# Caenorhabditis elegans ddb-1 DNA damage-binding protein 1

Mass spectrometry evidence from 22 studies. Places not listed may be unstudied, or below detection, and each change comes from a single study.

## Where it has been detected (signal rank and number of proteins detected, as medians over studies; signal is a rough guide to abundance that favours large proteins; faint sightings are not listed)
• young adult	rank 1400 of 5200 (2 studies, 1300 to 1400)
• whole animal	rank 1500 of 4700 (4 studies, 1100 to 1600)
• embryo	rank 950 of 1900 (1 study)
• L4 larva	rank 1900 of 6000 (1 study)
• dauer larva	rank 1400 of 3100 (1 study)
• larva	rank 1600 of 3300 (1 study)
• gonad	rank 1600 of 2700 (1 study)
• whole organism	rank 2000 of 4500 (5 studies, 1600 to 2600)
• gravid adult	rank 1800 of 3400 (1 study)
• whole body	rank 2300 of 5200 (6 studies, 1400 to 2700)

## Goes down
• added Hsp17 vs no added chaperone — soluble fraction of lysate from non-synchronized hsp-17 deletion Caenorhabditis elegans heated at 37 °C — 2.3-fold (n=4)

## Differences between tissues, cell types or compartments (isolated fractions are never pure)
• gonad vs intestine, tissue pooled from five worms — Caenorhabditis elegans — 5.7-fold higher (n=4)